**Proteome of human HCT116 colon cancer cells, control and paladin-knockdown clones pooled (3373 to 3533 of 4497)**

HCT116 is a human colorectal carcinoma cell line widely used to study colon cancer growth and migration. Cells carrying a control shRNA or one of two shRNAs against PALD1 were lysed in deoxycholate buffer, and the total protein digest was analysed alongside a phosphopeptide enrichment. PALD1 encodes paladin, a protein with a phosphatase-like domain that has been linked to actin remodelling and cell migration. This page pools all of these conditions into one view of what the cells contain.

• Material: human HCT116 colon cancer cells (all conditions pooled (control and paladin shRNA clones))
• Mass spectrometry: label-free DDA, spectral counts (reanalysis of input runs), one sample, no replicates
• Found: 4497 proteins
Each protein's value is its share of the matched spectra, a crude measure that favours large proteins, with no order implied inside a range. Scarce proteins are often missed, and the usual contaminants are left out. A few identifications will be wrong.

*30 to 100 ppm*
• ABR [Q12979]
• ACTR1B [P42025]
• ACTR5 [Q9H9F9]
• ANKRD40 [Q6AI12]
• ARL6IP4 [Q66PJ3]
• ARL6IP5 [O75915]
• ARMC1 [Q9NVT9]
• ATG16L1 [E7EVC7]
• ATG5 [Q9H1Y0]
• ATG7 [O95352]
• B4GALT1 [P15291]
• BAIAP2L1 [Q9UHR4]
• BAX [Q07812]
• BCL2L1 [Q5QP56]
• BUB1 [O43683]
• C2orf43 [B5MDU6]
• C3 [P01024]
• CAP2 [P40123]
• CASK [O14936]
• CAV2 [P51636]
• CC2D1A [Q6P1N0]
• CDK7 [P50613]
• CHCHD2P9 [Q5T1J5]
• CHMP7 [Q8WUX9]
• CHRAC1 [E5RGS9]
• CHTF18 [E7EXA6]
• CHTF8 [P0CG13]
• CKS2 [P33552]
• COG7 [P83436]
• COX11 [Q9Y6N1]
• CPNE2 [Q96FN4]
• CRAT [P43155]
• CREBBP [Q92793]
• CRYZL1 [O95825]
• CXADR [P78310]
• CYFIP2 [E7EVF4]
• DCAF16 [Q9NXF7]
• DDB2 [Q92466]
• DGAT1 [E9PS80]
• DHRS7B [Q6IAN0]
• DHTKD1 [Q96HY7]
• DIS3L2 [Q8IYB7]
• DNAJC1 [Q96KC8]
• DYNLRB1 [B4DFR2]
• EIF2AK4 [H0YME5]
• ELMO2 [B4DRL5]
• ELOVL5 [Q9NYP7]
• ERI1 [Q8IV48]
• EXOC5 [O00471]
• EYA3 [Q99504]
• F3 [P13726]
• FADD [Q13158]
• FAM120B [F5GY05]
• FBXL12 [Q9NXK8]
• FBXO30 [Q8TB52]
• FBXO7 [Q9Y3I1]
• FNBP1L [Q5T0N5]
• GATD1 [Q8NB37]
• GDAP1 [Q8TB36]
• GINS3 [Q9BRX5]
• GLE1 [Q53GS7]
• GLTP [Q9NZD2]
• GNL3L [Q9NVN8]
• GOLM2 [Q6P4E1]
• GSDME [O60443]
• HACD2 [Q6Y1H2]
• HELLS [Q9NRZ9]
• HIRIP3 [Q9BW71]
• HTATIP2 [Q9BUP3]
• ITCH [Q96J02]
• KIF1B [O60333]
• KIF1C [O43896]
• KLHDC4 [Q8TBB5]
• KTI12 [Q96EK9]
• LARS2 [Q15031]
• LEPREL4 [K7ERA3]
• LIMD1 [C9JRJ5]
• LUC7L [Q9NQ29]
• MAEA [Q7L5Y9]
• MAGI1 [Q96QZ7]
• MECP2 [P51608]
• MED12 [Q93074]
• MED20 [Q9H944]
• MFN1 [Q8IWA4]
• MICOS13 [Q5XKP0]
• MLKL [Q8NB16]
• MPG [P29372]
• MPHOSPH8 [Q99549]
• MPRIP [Q6WCQ1]
• MRPL18 [Q9H0U6]
• MRPL43 [Q8N983]
• MSMO1 [Q15800]
• MT-ND1 [P03886]
• MT-ND2 [P03891]
• MXRA7 [P84157]
• MYD88 [Q99836]
• NDUFB7 [P17568]
• NEDD1 [Q8NHV4]
• NEPRO [Q6NW34]
• NSMCE1 [I3L1I3]
• NUDT19 [A8MXV4]
• NXT1 [Q9UKK6]
• PCYOX1L [Q8NBM8]
• PIP4K2B [P78356]
• PNKP [Q96T60]
• POLB [P06746]
• PPP1R11 [O60927]
• PRC1 [O43663]
• PRPF39 [Q86UA1]
• PTPN9 [P43378]
• RAB25 [P57735]
• RAB3D [O95716]
• RAB8B [H0YNE9]
• RBM4B [Q9BQ04]
• REXO4 [Q9GZR2]
• RIC8A [Q9NPQ8]
• RPUSD2 [Q8IZ73]
• RRAGA [Q7L523]
• RRM2B [Q7LG56]
• RUFY1 [Q96T51]
• SCRN2 [J3QL71]
• SEC62 [Q99442]
• SEPTIN6 [Q14141]
• SH3PXD2B [A1X283]
• SLAIN2 [Q9P270]
• SLC30A7 [Q8NEW0]
• SLC38A10 [Q9HBR0]
• SPOUT1 [Q5T280]
• STAU2 [Q9NUL3]
• STX10 [O60499]
• STXBP4 [Q6ZWJ1]
• SULT1A3 [P50224]
• SUMO1 [P63165]
• SYF2 [O95926]
• SYNJ2BP [P57105]
• TAF10 [Q12962]
• TANK [Q92844]
• TFDP1 [Q14186]
• THEM4 [Q5T1C6]
• THOC1 [Q96FV9]
• TIMM21 [Q9BVV7]
• TIMM9 [Q9Y5J7]
• TMEM263 [Q8WUH6]
• TOMM5 [F8W8Z9]
• TPRKB [Q9Y3C4]
• TRAFD1 [O14545]
• TTC17 [Q96AE7]
• TTC5 [Q8N0Z6]
• TTF2 [Q9UNY4]
• TUBGCP2 [Q9BSJ2]
• TXNDC9 [O14530]
• UBFD1 [O14562]
• UBP1 [Q9NZI7]
• UCKL1 [Q9NWZ5]
• UQCC2 [Q9BRT2]
• VAMP8 [Q9BV40]
• VKORC1L1 [Q8N0U8]
• VPS13C [Q709C8]
• WDR45B [Q5MNZ6]
• ZC3H13 [Q5T200]
• ZCCHC8 [Q6NZY4]